# Caenorhabditis elegans aly-2, Ref/ALY RNA export adaptor family

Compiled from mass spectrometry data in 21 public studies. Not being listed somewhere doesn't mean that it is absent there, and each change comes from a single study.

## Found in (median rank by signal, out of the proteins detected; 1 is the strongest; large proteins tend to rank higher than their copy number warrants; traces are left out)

gonad | rank 410 of 2500 (1 study)
whole body | rank 1600 of 5100 (5 studies, 710 to 1700)
young adult | rank 2000 of 5200 (2 studies, 1600 to 2400)
whole organism | rank 1900 of 4100 (6 studies, 910 to 2600)
whole animal | rank 2300 of 5000 (3 studies, 2100 to 2900)

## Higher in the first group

whole L1 larvae of Caenorhabditis elegans lin-52(n771) mutants | UV-B (60 mJ/cm2, 6 h) vs mock treatment | 1.8× (n=5)
whole daf-2(e1370) mutant Caenorhabditis elegans larvae | L3 larvae (exiting dauer) vs dauer larvae | quantified only in L3 larva (n=3)
insoluble fraction of lysate from non-synchronized hsp-17 deletion Caenorhabditis elegans heated at 37 °C | added Hsp16.2 vs no added chaperone | 3.7× (n=4)

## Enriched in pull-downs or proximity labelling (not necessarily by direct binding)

oligo(dT) pull-downs from young adult wild-type Caenorhabditis elegans worms | UV-crosslinked vs non-crosslinked oligo(dT) capture, wild type | 5.2× (n=2)

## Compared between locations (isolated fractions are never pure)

Caenorhabditis elegans | gonad vs intestine, single-worm tissue | 71× higher (n=6)
Caenorhabditis elegans | gonad vs intestine, tissue pooled from five worms | 6.8× higher (n=4)
Caenorhabditis elegans | gonad vs intestine | 47× higher (n=3)

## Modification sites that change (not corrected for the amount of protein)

S173 phosphorylation (O62183): L1 larvae of Caenorhabditis elegans | daf-15 knockdown vs control | 8.1× lower (n=10)